**KCNQ1 (Potassium voltage-gated channel subfamily KQT member 1) in Sus scrofa**

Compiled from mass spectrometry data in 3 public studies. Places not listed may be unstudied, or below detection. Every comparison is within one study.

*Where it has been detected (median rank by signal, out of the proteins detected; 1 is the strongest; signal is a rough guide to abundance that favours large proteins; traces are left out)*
• pancreatic ductal organoids — no. 3700 of 8300 (1 study)
• pancreas — no. 3900 of 6900 (1 study)

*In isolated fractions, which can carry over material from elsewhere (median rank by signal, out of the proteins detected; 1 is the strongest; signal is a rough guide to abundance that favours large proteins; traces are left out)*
• gastric parietal cells, tubulovesicles — no. 28 of 2400 (1 study)
• gastric parietal cells, stimulation-associated vesicles — no. 160 of 2400 (1 study)